Title: PCBD1 Pterin-4-alpha-carbinolamine dehydratase, Gallus gallus

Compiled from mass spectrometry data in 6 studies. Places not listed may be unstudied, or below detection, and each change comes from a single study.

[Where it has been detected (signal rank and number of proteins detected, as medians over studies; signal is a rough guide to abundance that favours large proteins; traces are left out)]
• liver	#97 of 5300 (1 study)
• egg tooth	#790 of 1400 (1 study)
• brain	#1700 of 6300 (1 study)
• midbrain	#1800 of 5800 (1 study)
• chondrogenic micromass culture	#2100 of 5900 (1 study)

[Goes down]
• blood plasma of Ross 308 broiler chickens; resilient vs susceptible birds, 48 h after H7N1 HPAIV infection: quantified only in susceptible 48 h (n=2)
• chondrogenic micromass cultures from chicken embryonic limb bud chondroprogenitor cells; day 15 vs day 1 of chondrogenic culture: 2.4-fold (n=3)